**csrD RNase E specificity factor CsrD in Escherichia coli**

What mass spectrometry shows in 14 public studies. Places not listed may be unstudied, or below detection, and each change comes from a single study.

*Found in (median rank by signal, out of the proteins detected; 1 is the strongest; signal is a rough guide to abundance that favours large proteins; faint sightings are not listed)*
cultured cells — #1400 of 2500 (10 studies, middle half 1200 to 1600)
cultured cells (Escherichia coli with Escherichia virus T7) — #1700 of 2700 (1 study)

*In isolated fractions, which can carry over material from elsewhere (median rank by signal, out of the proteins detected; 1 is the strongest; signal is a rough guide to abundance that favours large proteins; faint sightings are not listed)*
cultured cells, membrane vesicles, gradient fraction 4 — #290 of 2000 (1 study)
cultured cells, membrane vesicles, gradient fraction 3 — #300 of 1600 (1 study)
cultured cells, membrane vesicles, gradient fraction 5 — #340 of 2000 (1 study)
cultured cells, membrane vesicles, gradient fraction 6 — #380 of 2000 (1 study)
cultured cells, membranes — #470 of 2000 (1 study)
cultured cells, membrane vesicles, gradient fraction 7 — #490 of 2000 (1 study)
cultured cells, membrane vesicles, gradient fraction 11 — #530 of 1900 (1 study)

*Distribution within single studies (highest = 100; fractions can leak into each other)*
fractions of cultured cells: membrane vesicles, gradient fraction 4 100, membrane vesicles, gradient fraction 3 87, membrane vesicles, gradient fraction 5 81, membrane vesicles, gradient fraction 6 65, down to membrane vesicles 33

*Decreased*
norvaline added vs no addition, editing-deficient IleRS — Escherichia coli K-12 cells — quantified only in ed blank (n=4)
hfq deletion vs wild type — Escherichia coli K-12 MG1655 cells grown in Gutnick minimal medium and nitrogen-starved for 24 h — 1.6x (n=3)
nitroxoline-resistant mutant M7 vs wild type — Escherichia coli ATCC 25922 grown to early stationary phase in Mueller-Hinton broth — 1.6x (n=4)

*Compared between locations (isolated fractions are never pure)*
Tris/Triton X-100-soluble fraction vs Tris-soluble fraction — Escherichia coli K-12 MG1655 cells grown in LB to early stationary phase — quantified only in Triton-soluble (n=3)